== Putative ABC transporter protein EcsB (SAUSA300_1785), Staphylococcus aureus ==

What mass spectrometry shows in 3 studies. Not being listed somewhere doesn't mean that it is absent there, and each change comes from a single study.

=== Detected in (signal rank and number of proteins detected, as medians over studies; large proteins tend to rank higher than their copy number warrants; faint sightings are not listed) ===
cultured cells — rank 1100 of 1900 (2 studies, 1000 to 1100)

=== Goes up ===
Staphylococcus aureus USA300 Lac (JE2) cells; 6 µM L15 (5 h) vs DMSO: 2.1-fold (n=4)
Staphylococcus aureus JE2 (MRSA) cultures grown on agar; growth on bovine serum vs growth on BHI: 4.9-fold (n=5)

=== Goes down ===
Staphylococcus aureus JE2 (MRSA) cultures grown on agar; growth in milk vs growth on bovine serum: 3.7-fold (n=5)